**Mus musculus Rasef (Ras and EF-hand domain-containing protein homolog)**

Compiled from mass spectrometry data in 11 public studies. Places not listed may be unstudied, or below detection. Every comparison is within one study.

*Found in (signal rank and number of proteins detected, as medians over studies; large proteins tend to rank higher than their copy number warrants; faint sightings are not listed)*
- saliva | no. 980 of 2200 (1 study)
- colon epithelial cells | no. 2800 of 6800 (3 studies, 2300 to 2900)
- colon epithelium (Mus musculus with Citrobacter rodentium) | no. 2700 of 6300 (1 study)
- submandibular gland | no. 2400 of 3600 (1 study)
- intestinal crypts | no. 2700 of 4100 (1 study)
- cytotoxic T cells | no. 4000 of 6800 (2 studies, 3600 to 4400)

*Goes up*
- EpCAM+ colonic epithelial cells sorted from distal colon of C57BL/6 mice | CRM12 C. rodentium-attached cells (6 dpi) vs uninfected | 1.5-fold (n=3)
- EpCAM+ colonic epithelial cells sorted from distal colon of C57BL/6 mice | C. rodentium-attached vs non-attached cells, wild-type infection at 6 dpi | 1.4-fold (n=3)
- EpCAM+ colonic epithelial cells sorted from distal colon of C57BL/6 mice | C. rodentium-attached vs non-attached cells, CRM12 infection at 6 dpi | 1.4-fold (n=3)

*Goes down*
- allograft tumors of mouse melanoma cells grown in C57BL/6 mice | Ndufs4 knockout vs non-targeting control | 1.4-fold (n=4)